Title: Mus musculus Moap1 Modulator of apoptosis 1 [Q9ERH6]

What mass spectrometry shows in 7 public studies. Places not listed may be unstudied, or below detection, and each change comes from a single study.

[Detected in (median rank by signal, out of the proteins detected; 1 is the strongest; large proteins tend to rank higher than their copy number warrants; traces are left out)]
* round spermatids: no. 2500 of 6100 (2 studies, 2000 to 3000)
* testis: no. 3000 of 7200 (2 studies, 2900 to 3200)
* spermatocytes: no. 4700 of 7000 (1 study)
* spermatogonia: no. 5100 of 7300 (1 study)
* liver: no. 7200 of 11000 (1 study)

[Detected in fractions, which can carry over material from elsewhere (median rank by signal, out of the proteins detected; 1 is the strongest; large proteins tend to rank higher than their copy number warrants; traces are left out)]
* brain, nucleus: no. 860 of 3100 (1 study)

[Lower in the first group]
* testis of six-week-old male C57 mice; NHWD870 (4 mg/kg, 3 weeks) vs untreated: 1.5x (n=3)